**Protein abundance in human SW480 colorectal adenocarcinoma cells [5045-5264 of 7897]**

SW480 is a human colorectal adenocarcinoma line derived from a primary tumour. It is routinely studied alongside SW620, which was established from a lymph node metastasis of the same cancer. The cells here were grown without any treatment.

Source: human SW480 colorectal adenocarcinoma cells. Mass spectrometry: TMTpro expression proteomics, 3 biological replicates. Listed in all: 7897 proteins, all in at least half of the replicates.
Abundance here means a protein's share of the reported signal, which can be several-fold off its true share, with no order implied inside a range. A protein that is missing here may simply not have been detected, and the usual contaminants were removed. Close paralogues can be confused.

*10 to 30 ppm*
gene_name	name
ABCD4	Lysosomal cobalamin transporter ABCD4
ACBD5	Acyl-CoA-binding domain-containing protein 5
ALDH1L2	Mitochondrial 10-formyltetrahydrofolate dehydrogenase
AP1G2	AP-1 complex subunit gamma-like 2
APH1A	Gamma-secretase subunit APH-1A
ASCC1	Activating signal cointegrator 1 complex subunit 1
ATG12	Ubiquitin-like protein ATG12
ATP5MJ	ATP synthase F(0) complex subunit j, mitochondrial
B3GLCT	Beta-1,3-glucosyltransferase
C1GALT1C1	C1GALT1-specific chaperone 1
C6orf132	Uncharacterized protein C6orf132
CA8	Carbonic anhydrase-related protein
CCDC167	Coiled-coil domain-containing protein 167
CCNC	Cyclin-C
CDC37L1	Hsp90 co-chaperone Cdc37-like 1
CHD7	Chromodomain-helicase-DNA-binding protein 7
CLU	Clusterin
CLYBL	Citramalyl-CoA lyase, mitochondrial
COQ6	Ubiquinone biosynthesis monooxygenase COQ6, mitochondrial
CRTC1	CREB-regulated transcription coactivator 1
CTNNA2	Catenin alpha-2
CTU1	Cytoplasmic tRNA 2-thiolation protein 1
CXXC1	CXXC-type zinc finger protein 1
DAB2IP	Disabled homolog 2-interacting protein
DCTN5	Dynactin subunit 5
DPAGT1	UDP-N-acetylglucosamine--dolichyl-phosphate N-acetylglucosaminephosphotransferase
EGFR	Epidermal growth factor receptor
EPHB3	Ephrin type-B receptor 3
ESPL1	Separin
ESRP2	Epithelial splicing regulatory protein 2
FEM1B	Protein fem-1 homolog B
FLVCR1	Choline/ethanolamine transporter FLVCR1
FOXP4	Forkhead box protein P4
GCC1	GRIP and coiled-coil domain-containing protein 1
GGA3	ADP-ribosylation factor-binding protein GGA3
GPS2	G protein pathway suppressor 2
HDHD3	Haloacid dehalogenase-like hydrolase domain-containing protein 3
HGD	Homogentisate 1,2-dioxygenase
HOMER3	Homer protein homolog 3
IFI30	Gamma-interferon-inducible lysosomal thiol reductase
IFRD2	Interferon-related developmental regulator 2
IMP4	U3 small nucleolar ribonucleoprotein protein IMP4
ISCA1	Iron-sulfur cluster assembly 1 homolog, mitochondrial
LDB1	LIM domain-binding protein 1
LIMK2	LIM domain kinase 2
LIMS3	LIM and senescent cell antigen-like-containing domain protein 3
LONP2	Lon protease homolog 2, peroxisomal
LPCAT3	Lysophospholipid acyltransferase 5
LRP6	Low-density lipoprotein receptor-related protein 6
LSM8	U6 snRNA-associated Sm-like protein LSm8
MANBA	Beta-mannosidase
MED13	Mediator of RNA polymerase II transcription subunit 13
MED19	Mediator of RNA polymerase II transcription subunit 19
MED22	Mediator of RNA polymerase II transcription subunit 22
MGAT2	Alpha-1,6-mannosyl-glycoprotein 2-beta-N-acetylglucosaminyltransferase
MRFAP1	MORF4 family-associated protein 1
MRPL34	Large ribosomal subunit protein bL34m
MRPL54	Large ribosomal subunit protein mL54
MTMR3	Phosphatidylinositol-3,5-bisphosphate 3-phosphatase MTMR3
MYO5C	Unconventional myosin-Vc
NAGLU	Alpha-N-acetylglucosaminidase
NEB	Nebulin
NEDD4	E3 ubiquitin-protein ligase NEDD4
NF2	Merlin
NTHL1	Endonuclease III-like protein 1
P4HTM	Transmembrane prolyl 4-hydroxylase
PAXIP1	PAX-interacting protein 1
PCBP3	Poly(rC)-binding protein 3
PEX6	Peroxisomal ATPase PEX6
PHF2	Lysine-specific demethylase PHF2
PLCD3	1-phosphatidylinositol 4,5-bisphosphate phosphodiesterase delta-3
PLEKHA6	Pleckstrin homology domain-containing family A member 6
POP5	Ribonuclease P/MRP protein subunit POP5
PRUNE1	Exopolyphosphatase PRUNE1
PTPRK	Receptor-type tyrosine-protein phosphatase kappa
PVR	Poliovirus receptor
RASSF7	Ras association domain-containing protein 7
RCCD1	RCC1 domain-containing protein 1
ROMO1	Reactive oxygen species modulator 1
RSBN1	Lysine-specific demethylase 9
RYBP	RING1 and YY1-binding protein
S100P	Protein S100-P
SCFD2	Sec1 family domain-containing protein 2
SCML2	Sex comb on midleg-like protein 2
SEMA3A	Semaphorin-3A
SH3BP4	SH3 domain-binding protein 4
SINHCAF	SIN3-HDAC complex-associated factor
SLC20A1	Sodium-dependent phosphate transporter 1
SLC35A4	SLC35A4 upstream open reading frame protein
SLC37A4	Glucose-6-phosphate exchanger SLC37A4
SLC38A10	Solute carrier family 38 member 10
SLC39A11	Zinc transporter ZIP11
SLCO4A1	Solute carrier organic anion transporter family member 4A1
SMG8	Nonsense-mediated mRNA decay factor SMG8
SPC24	Kinetochore protein Spc24
SRC	Proto-oncogene tyrosine-protein kinase Src
TAF5	Transcription initiation factor TFIID subunit 5
TAP2	Antigen peptide transporter 2
TESC	Calcineurin B homologous protein 3
TMT1A	Thiol S-methyltransferase TMT1A
TNFRSF10A	Tumor necrosis factor receptor superfamily member 10A
TOM1	Target of Myb1 membrane trafficking protein
TOP3B	DNA topoisomerase 3-beta-1
TOR1B	Torsin-1B
TRAF5	TNF receptor-associated factor 5
TRAPPC9	Trafficking protein particle complex subunit 9
TRIM11	E3 ubiquitin-protein ligase TRIM11
TRMT10A	tRNA methyltransferase 10 homolog A
TRMT61B	tRNA (adenine(58)-N(1))-methyltransferase, mitochondrial
TSEN2	tRNA-splicing endonuclease subunit Sen2
TSPAN13	Tetraspanin-13
VMA12	Vacuolar ATPase assembly protein VMA12
WDR47	WD repeat-containing protein 47
WDR83	WD repeat domain-containing protein 83
YOD1	Ubiquitin thioesterase OTU1
ZBTB8OS	Protein archease
ZFAND5	AN1-type zinc finger protein 5
ZMIZ1	Zinc finger MIZ domain-containing protein 1
ZNF428	Zinc finger protein 428

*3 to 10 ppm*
gene	protein_name
ACTR6	Actin-related protein 6
AP1AR	AP-1 complex-associated regulatory protein
ASCC2	Activating signal cointegrator 1 complex subunit 2
ATG101	Autophagy-related protein 101
BLOC1S5	Biogenesis of lysosome-related organelles complex 1 subunit 5
BOLA3	BolA-like protein 3
C7orf25	UPF0415 protein C7orf25
CCDC126	Coiled-coil domain-containing protein 126
CCND1	G1/S-specific cyclin-D1
CDC20	Cell division cycle protein 20 homolog
CDC42EP4	Cdc42 effector protein 4
CDKN2A	Tumor suppressor ARF
CDYL	Chromodomain Y-like protein
CENPE	Centromere-associated protein E
CIB1	Calcium and integrin-binding protein 1
COQ3	Ubiquinone biosynthesis O-methyltransferase, mitochondrial
CRACD	Capping protein-inhibiting regulator of actin dynamics
D2HGDH	D-2-hydroxyglutarate dehydrogenase, mitochondrial
DOP1B	Protein DOP1B
DTX3L	E3 ubiquitin-protein ligase DTX3L
DYRK1A	Dual specificity tyrosine-phosphorylation-regulated kinase 1A
ECSIT	Evolutionarily conserved signaling intermediate in Toll pathway, mitochondrial
EIF4ENIF1	Eukaryotic translation initiation factor 4E transporter
ELL	RNA polymerase II elongation factor ELL
ERVMER34-1	Endogenous retroviral envelope protein HEMO
EYA3	Protein phosphatase EYA3
FAM83G	Protein FAM83G
FBXO11	F-box only protein 11
FHOD1	FH1/FH2 domain-containing protein 1
FKBPL	FK506-binding protein-like
GCHFR	GTP cyclohydrolase 1 feedback regulatory protein
GDE1	Glycerophosphodiester phosphodiesterase 1
GET1	Guided entry of tail-anchored proteins factor 1
GLCE	D-glucuronyl C5-epimerase
GSDMA	Gasdermin-A
GTF2IRD1	General transcription factor II-I repeat domain-containing protein 1
GZF1	GDNF-inducible zinc finger protein 1
HRAS	GTPase HRas
HSD17B7	3-keto-steroid reductase/17-beta-hydroxysteroid dehydrogenase 7
ITPRIP	Inositol 1,4,5-trisphosphate receptor-interacting protein
JAG2	Protein jagged-2
KAZN	Kazrin
KIFAP3	Kinesin-associated protein 3
LAMA5	Laminin subunit alpha-5
LYRM2	LYR motif-containing protein 2
MAN1B1	Endoplasmic reticulum mannosyl-oligosaccharide 1,2-alpha-mannosidase
MAP4K3	Mitogen-activated protein kinase kinase kinase kinase 3
METTL9	Protein-L-histidine N-pros-methyltransferase
MRS2	Magnesium transporter MRS2 homolog, mitochondrial
MTMR14	Phosphatidylinositol-3,5-bisphosphate 3-phosphatase MTMR14
MXRA7	Matrix-remodeling-associated protein 7
NAGPA	N-acetylglucosamine-1-phosphodiester alpha-N-acetylglucosaminidase
NAIF1	Nuclear apoptosis-inducing factor 1
NARF	Nuclear prelamin A recognition factor
NME3	Nucleoside diphosphate kinase 3
NMT2	Glycylpeptide N-tetradecanoyltransferase 2
OFD1	Centriole and centriolar satellite protein OFD1
OSBPL1A	Oxysterol-binding protein-related protein 1
P2RX4	P2X purinoceptor 4
PDLIM3	PDZ and LIM domain protein 3
PI4KB	Phosphatidylinositol 4-kinase beta
PIBF1	Progesterone-induced-blocking factor 1
PLEKHF2	Pleckstrin homology domain-containing family F member 2
PRPF18	Pre-mRNA-splicing factor 18
PRPF40B	Pre-mRNA-processing factor 40 homolog B
PSTPIP2	Proline-serine-threonine phosphatase-interacting protein 2
RABEP2	Rab GTPase-binding effector protein 2
RALGAPA1	Ral GTPase-activating protein subunit alpha-1
RANGRF	Ran guanine nucleotide release factor
RFX1	MHC class II regulatory factor RFX1
RGS10	Regulator of G-protein signaling 10
SH3PXD2B	SH3 and PX domain-containing protein 2B
SHCBP1	SHC SH2 domain-binding protein 1
SHQ1	Protein SHQ1 homolog
SIPA1L1	Signal-induced proliferation-associated 1-like protein 1
SLC25A33	Solute carrier family 25 member 33
SLC7A11	Cystine/glutamate transporter
SLC7A6	Y+L amino acid transporter 2
SMAD3	Mothers against decapentaplegic homolog 3
STAT5B	Signal transducer and activator of transcription 5B
SUMO4	Small ubiquitin-related modifier 4
SYNJ2	Synaptojanin-2
TAB2	TGF-beta-activated kinase 1 and MAP3K7-binding protein 2
TEX264	Testis-expressed protein 264
TIMP2	Metalloproteinase inhibitor 2
TJAP1	Tight junction-associated protein 1
TLK1	Serine/threonine-protein kinase tousled-like 1
TOP3A	DNA topoisomerase 3-alpha
TRIM2	Tripartite motif-containing protein 2
TRMT13	tRNA:m(4)X modification enzyme TRM13 homolog
TTL	Tubulin--tyrosine ligase
UBN2	Ubinuclein-2
UNC93B1	Protein unc-93 homolog B1
WASHC2C	WASH complex subunit 2C
WDR19	WD repeat-containing protein 19
WDR45	WD repeat domain phosphoinositide-interacting protein 4
YBX2	Y-box-binding protein 2
YES1	Tyrosine-protein kinase Yes
ZDHHC13	Palmitoyltransferase ZDHHC13
ZKSCAN1	Zinc finger protein with KRAB and SCAN domains 1
ZNF385A	Zinc finger protein 385A